== Os09g0132600 (Os09g0132600 protein) in Oryza sativa ==

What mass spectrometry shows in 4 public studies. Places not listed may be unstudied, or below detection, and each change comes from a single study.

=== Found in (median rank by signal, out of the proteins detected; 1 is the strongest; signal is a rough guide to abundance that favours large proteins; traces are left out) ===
- cultured cells [rank 490 of 1900 (1 study)]
- leaf [rank 1500 of 7500 (3 studies, 1200 to 2300)]
- seed [rank 2800 of 6000 (1 study)]

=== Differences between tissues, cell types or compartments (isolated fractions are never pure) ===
- Oryza sativa | seed vs leaf | 3-fold lower (n=3)